PF3D7_0927900 (Phosphatidylserine decarboxylase proenzyme), Plasmodium falciparum

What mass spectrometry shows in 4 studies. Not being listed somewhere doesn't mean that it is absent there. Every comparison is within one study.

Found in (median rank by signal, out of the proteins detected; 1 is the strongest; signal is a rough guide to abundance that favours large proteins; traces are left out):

• cultured cells (Plasmodium falciparum with Homo sapiens)  rank 520 of 2500 (1 study)
• gametocytes  rank 820 of 4300 (1 study)
• asexual blood stage (Plasmodium falciparum with Homo sapiens)  rank 1500 of 5900 (1 study)
• cultured cells  rank 1200 of 3800 (2 studies, 980 to 1500)